# mbl-1 Muscleblind-like protein, Caenorhabditis elegans

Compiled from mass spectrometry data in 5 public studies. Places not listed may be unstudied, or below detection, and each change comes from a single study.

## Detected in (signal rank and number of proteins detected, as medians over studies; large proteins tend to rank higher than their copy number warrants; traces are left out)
whole body — rank 2800 of 5700 (2 studies, 2400 to 3200)
whole animal — rank 2700 of 4300 (1 study)

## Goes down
UV-B (60 mJ/cm2, 6 h) vs mock treatment, in whole L1 larvae of Caenorhabditis elegans (wild type N2): 1.5-fold (n=5)

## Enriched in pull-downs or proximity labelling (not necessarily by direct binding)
UV-crosslinked vs non-crosslinked oligo(dT) capture, wild type, in oligo(dT) pull-downs from young adult wild-type Caenorhabditis elegans worms: quantified only in WT crosslinked (n=2)
UV-crosslinked vs non-crosslinked oligo(dT) capture, vhl-1(ok161) mutant, in oligo(dT) pull-downs from young adult vhl-1(ok161) mutant Caenorhabditis elegans worms: quantified only in vhl-1 crosslinked (n=2)